1-phosphatidylinositol 4-kinase (PF3D7_0509800), Plasmodium falciparum

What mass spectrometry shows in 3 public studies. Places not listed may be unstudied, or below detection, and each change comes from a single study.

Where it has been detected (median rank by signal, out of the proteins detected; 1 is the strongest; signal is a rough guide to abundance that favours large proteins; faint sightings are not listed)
• cultured cells — #1900 of 3800 (2 studies)
• asexual blood stage (Plasmodium falciparum with Homo sapiens) — #3300 of 5900 (1 study)
• gametocytes — #2900 of 4300 (1 study)